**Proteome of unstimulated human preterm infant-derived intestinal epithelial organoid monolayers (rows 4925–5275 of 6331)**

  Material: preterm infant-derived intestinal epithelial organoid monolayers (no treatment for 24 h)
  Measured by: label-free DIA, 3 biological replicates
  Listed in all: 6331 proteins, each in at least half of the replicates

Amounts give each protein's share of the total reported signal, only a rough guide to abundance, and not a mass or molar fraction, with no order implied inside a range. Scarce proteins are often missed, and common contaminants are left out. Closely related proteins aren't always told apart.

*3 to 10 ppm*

  AAMP
  ABCB8
  ABHD17C
  ABHD4
  ACBD4
  ADCY9
  AFAP1
  AFMID
  AKAP17A
  AMDHD2
  ANKH
  ANKLE2
  ANKRD54
  AP4B1
  AP5Z1
  ARHGAP10
  ARHGAP21
  ARID3B
  ARR3
  ATP6V1F
  ATXN3
  AVEN
  BAG4
  BCCIP
  BCL2L14
  BIRC3/BIRC2
  BORCS6
  BYSL
  C19orf47
  C2CD2
  C2orf69
  C4orf33
  CAAP1
  CALCOCO2
  CARD10
  CASKIN2
  CAV1
  CBL
  CBLB
  CCDC117
  CCDC150
  CCDC85C
  CCDC90B
  CCNT1
  CDC42EP2
  CENPA
  CEP43
  CGGBP1
  CHAMP1
  CHD1/CHD2
  CHKA
  CHURC1
  CIAO3
  CLPB
  CMC1
  CMTM6
  COX14
  CPO
  CPSF4
  CRTC2
  CSNK1G3
  CWC27
  CYFIP2
  CYP4F2
  DAG1
  DCAF11
  DCAF6
  DCP1A
  DDX20
  DDX56
  DEF6
  DEGS2
  DENND1A
  DENND5B
  DGKQ
  DHRS9
  DMGDH
  DNAJB14
  DNAJC17
  DOCK9
  DOK4
  DUSP6
  EHBP1
  EPHB2
  ERC1
  ETV6
  EXOSC5
  EXOSC9
  F8A1
  FADD
  FAM110C
  FAR1
  FARS2
  FBXO3
  FKBP10
  FLCN
  FLRT3
  FRG1
  FYCO1
  GAS6
  GCAT
  GEMIN4
  GET1
  GGA3
  GLE1
  GLRX5
  GOLT1A
  GPR39
  GPRC5C
  GSTM4
  GTF2H4
  GTPBP3
  GTPBP6
  GUCD1
  GXYLT1
  HDAC8
  HEATR3
  HECA
  HLA-F
  HNF1A
  HSCB
  IBTK
  IDUA
  IFIT5
  INAVA
  INPP5A
  INTS1
  INTS3
  INTS4
  INTS7
  IPMK
  IRAK1
  IRF2BP1
  ITGA1
  JMJD7
  JUND
  KCNAB2
  KDM4A
  KDM4C
  KHNYN
  KIRREL1
  LAGE3
  LAMB2
  LDAF1
  LENG8
  LENG9
  LGR4
  LMBR1
  LNX2
  LRCH3
  LSM14B
  MAEA
  MAFK
  MAGI3
  MAP2K7
  MAP3K7
  MAP4K5
  MAPK8IP3
  MAPKAPK2
  MAST3
  MBD1
  MBP
  MCM3AP
  MCM4
  MCUR1
  MED15
  MED23
  MEPCE
  METTL15
  METTL3
  MFSD5
  MFSD6
  MGAT5
  MGME1
  MICALL1
  MIDEAS
  MMTAG2
  MOB2
  MORC3
  MPHOSPH8
  MRM3
  MRPL42
  MRPL51
  MSH6
  MTFMT
  MTMR6
  MTO1
  MYCBP2
  MYO19
  NACC1
  NCOA5
  NEO1
  NFKBIB
  NFRKB
  NIPA1
  NMRAL1
  NOC2L
  NOL9
  NOMO2
  NRBF2
  NUDT6
  OSBPL7
  PALM2AKAP2
  PARL
  PCM1
  PCNX3
  PDE3A
  PDE5A
  PGM2L1
  PGS1
  PHC2
  PHF6
  PIGN
  PIR
  PLAUR
  PLPP6
  POLR1C
  PPM1F
  PPP1R14B
  PPP1R9B
  PPP2R2D
  PPP3CC
  PPT1
  PRELID2
  PRKAG2
  PROSER2
  PTS
  PWP1
  RABEP1
  RAF1
  RAPGEF1
  RASSF7
  RBBP5
  RBM6
  RBM7
  RBMXL1
  RCOR3/RCOR1
  RELB
  REXO2
  RFC3
  RGL2
  RHOD
  RIGI
  RNF14
  RNF20
  RNF214
  RNF40
  RPAP1
  RPP14
  RPP25
  RPP30
  RPS6KB2
  RRP9
  RUSC1
  RWDD1
  RXRA
  SAMD4B
  SAP130
  SAV1
  SBF2
  SCAF1
  SCAF11
  SCAF8
  SCD5
  SEC22A
  SEL1L3
  SERPINB5
  SETD1A
  SETD7
  SFT2D3
  SFXN5
  SH3PXD2A
  SH3RF1
  SHB
  SHROOM1
  SIDT2
  SLC12A4
  SLC12A6
  SLC19A1
  SLC25A19
  SLC25A44
  SLC30A5
  SLC35B1
  SLC66A2
  SLC9A2
  SMIM7
  SNX17
  SOAT2
  SOS1
  SOWAHB
  SRA1
  SRPK1
  SRR
  STK38L
  SYBU
  SZRD1
  TAB3
  TANGO2
  TBC1D13
  TBC1D22B
  THNSL1
  TIMP1
  TMCO3
  TMEM186
  TMEM192
  TMPRSS2
  TOR1B
  TRAF4
  TRAFD1
  TRAPPC14
  TRAPPC2/TRAPPC2B
  TRIM33
  TRIM36
  TRIM4
  TRMT2A
  TSC2
  TTC7A
  TXNDC15
  TYK2
  UBE2Q1
  UBQLN4
  UBR5
  UBTD2
  USP16
  USP3
  USP43
  UXS1
  VAMP7
  VIRMA
  VRK1
  VSIG10
  VTI1B
  WDR36
  WDR43
  WDR55
  WDR7
  WWC1
  XPO5
  XPR1
  XRCC1
  XYLB
  YLPM1
  ZC3H13
  ZC3H4
  ZC3HAV1L
  ZDHHC21
  ZGPAT
  ZMAT2
  ZNF592
  ZNF598
  ZSWIM8